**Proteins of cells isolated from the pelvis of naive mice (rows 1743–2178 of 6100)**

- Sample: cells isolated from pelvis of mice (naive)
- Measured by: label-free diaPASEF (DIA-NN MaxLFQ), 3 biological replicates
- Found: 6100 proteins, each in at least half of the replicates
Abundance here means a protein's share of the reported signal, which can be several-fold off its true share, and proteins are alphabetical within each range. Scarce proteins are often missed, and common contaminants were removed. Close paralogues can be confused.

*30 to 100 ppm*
- Abcf1
- Acad9
- Acot7
- Acot9
- Acsl6
- Acss1
- Acss3
- Adgre1
- Ahcyl2/Ahcyl1
- Aimp1
- Akap12
- Akr1e2
- Alox5
- Alpl
- Anxa10
- Ap1g1
- Ap1m1
- Ap2a1
- Ap2a2
- Ap2s1
- Apbb1ip
- Apmap
- Apoo
- Arcn1
- Arfgap1
- Arid1a
- Arpc1a
- Arpc5l
- Asap1
- Asb6
- Asic1
- Atg3
- Atp1a2
- Atp6ap1
- Atp6v1f
- Bak1
- Bcap31
- Bphl
- Bpifb1
- Brd3
- Bri3bp
- Brix1
- Bud31
- Cab39l
- Cachd1
- Capns1
- Casp6
- Casp7
- Ccar1
- Ccar2
- Ccdc30
- Ccndbp1
- Cd2ap
- Cd34
- Cd63
- Cdc37
- Cdc42bpg
- Cdca8
- Cdkn1b
- Cebpe
- Cenph
- Cep55
- Cep63
- Cfb
- Cfdp1
- Chd4
- Cherp
- Chmp1b1/Chmp1b2
- Chmp3
- Chp1
- Chrac1
- Cisd1
- Cit
- Clec12a
- Clip1
- Cmbl
- Cnot1
- Col6a1
- Commd3
- Copb1
- Copg2
- Cops4
- Cops6
- Coq9
- Coro1c
- Cox6a1
- Cplx3
- Cpq
- Cpt2
- Cr1l
- Crispld2
- Csf2ra
- Ctbp1
- Ctcf
- Ctsc
- Cyfip2
- Cyth4
- Czib
- D8Ertd738e
- Ddi2
- Ddx46
- Ddx6
- Def6
- Dhrs1
- Dkc1
- Dmxl2
- Dnajb11
- Dnajb4
- Dnajc2
- Dnpep
- Dr1
- Drap1
- Drg1
- Dynll2
- Eif1ax
- Eif4a2
- Eif6
- Elmo1
- Eml2
- Epb41l2
- Ermp1
- F10
- Fadd
- Faf1
- Fam3c
- Fam50a
- Fanci
- Far1
- Fbl
- Fbxw2
- Fgd3
- Fgg
- Fis1
- Flnb
- Flot2
- Fmo5
- Fv4
- Fxn
- G3bp2
- Gabarapl2
- Gbp7
- Gclc
- Gcn1
- Gdi1
- Ggh
- Gid8
- Gigyf2
- Git2
- Glb1
- Glrx5
- Gltp
- Glyr1
- Gmpr2
- Gna13
- Gnai3
- Gnas
- Gnb1
- Gorasp2
- Gpc1
- Gpkow
- Grhpr
- Gstm5
- Gtpbp1
- H2-K1
- Hcfc1
- Hdac1
- Hdac7
- Hibch
- Hmgcl
- Hnrnpul1
- Homer2
- Hpx
- Hsd17b4
- Htra2
- Hypk
- Ifi35
- Igbp1
- Igkc
- Igkv6-17
- Impdh1
- Irak1
- Irf2bp2
- Isg20
- Isoc1
- Itga4
- Itprip
- Itsn2
- Kel
- Kif15
- Kif21b
- Kif2a
- Kmt2d
- Kpna3
- Lbp
- Letm1
- Lin7c
- Lipa
- Loxhd1
- Lrrk2
- Map2k1
- Map2k3
- Map4
- Mapre2
- Mars1
- Mbd2
- Mctp2
- Me2
- Mecr
- Met
- Mgat2
- Mia2
- Micos13
- Mien1
- Mrpl12
- Mrpl17
- Msh2
- Mtarc2
- Mtm1
- Myo18a
- Myom2
- Naaa
- Nadk
- Ncapd2
- Ncapg
- Ndufa6
- Ndufa9
- Ndufs5
- Ndufv3
- Nedd4
- Nefh
- Neurog2
- Nhsl2
- Nif3l1
- Nipsnap2
- Nkrf
- Nol7
- Nomo1
- Nop16
- Nop2
- Nop53
- Nop56
- Npl
- Nptn
- Nrdc
- Nsd1
- Nsun2
- Nt5c2
- Nucks1
- Nudt5
- Nup133
- Nup153
- Nup155
- Nup214
- Oas3
- Ogt
- Olfm4
- Orm1
- Osbp
- Parg
- Pask
- Pbk
- Pbrm1
- Pcbd2
- Pcca
- Pccb
- Pcnt
- Pdcd4
- Pdcd5
- Pde2a
- Pdlim7
- Pef1
- Pepd
- Pfkp
- Pgp
- Pi4ka
- Pik3r1
- Pin1
- Pkn1
- Plek
- Plekho2
- Plp2
- Polr2a
- Polr2c
- Postn
- Ppfia3
- Ppie
- Ppih
- Ppme1
- Ppox
- Ppp1cb
- Ppp1r18
- Ppp1r3f
- Ppp6r2
- Ppp6r3
- Pqbp1
- Prdm2
- Prg2
- Prim1
- Prorsd1
- Prpf3
- Prpf6
- Prps2
- Prrc2c
- Psmd12
- Pspc1
- Psph
- Pstpip2
- Ptgr2
- Ptk2b
- Ptprj
- Ptrh2
- Pyhin1
- Protein C19orf12 homolog (Q8WUR0)
- QNG1
- Qsox1
- Rab2a
- Rad23a
- Ramac
- Ranbp3
- Rap1b
- Rasgrp2
- Rasl10b
- Rb1cc1
- Rbm42
- Rbx1
- Relb
- Rhag
- Rnaseh2a
- Rnps1
- Rpa2
- Rpe
- Rpl36
- Rps27l
- Rsl1d1
- Rtn4
- Ryr2
- S100a10
- Sart1
- Sart3
- Sbds
- Scaf1
- Sdhc
- Sec22b
- Sec23b
- Septin11
- Septin2
- Septin8
- Serf2
- Serinc3
- Serpinb6
- Sf3b5
- Sgta
- Sidt2
- Sipa1
- Slbp
- Slc16a3
- Slc25a20
- Smarcc2
- Smu1
- Snrnp40
- Snrpb2
- Snrpf
- Snx12
- Spag1
- Spag9
- Spcs3
- Spg7
- Srp54
- Srp68
- Srrm1
- Srsf9
- Stat5a/Stat5b
- Stk10
- Suclg2
- Sumo1
- Supt16h
- Supt5h
- Syap1
- Syne3
- Taf9
- Tbcb
- Tcf3
- Tcirg1
- Tcof1
- Tekt2
- Ten1
- Tenm1
- Tex2
- Tfam
- Tgm2
- Tial1
- Timm50
- Timm8a1
- Timm9
- Tlr13
- Tmcc2
- Tmed7
- Tmsb4x
- Tnfaip8
- Tnnc1
- Top2b
- Treml1
- Trnt1
- Tst
- Txnip
- Tyms
- Ubac1
- Ube2a
- Ube2k
- Ubr4
- Ufd1
- Ugdh
- Upf1
- Uso1
- Usp7
- Usp9x
- Vps29
- Vps4a
- Vti1b
- Vwa8
- Wars1
- Wbp11
- Wdr77
- Wnk1
- Wnk3
- Xab2
- Xdh
- Xpo7
- Ykt6
- Ythdc1
- Yy1
- Zc3h15
- Zc3hav1
- Zeb1
- Znf592
- Zranb2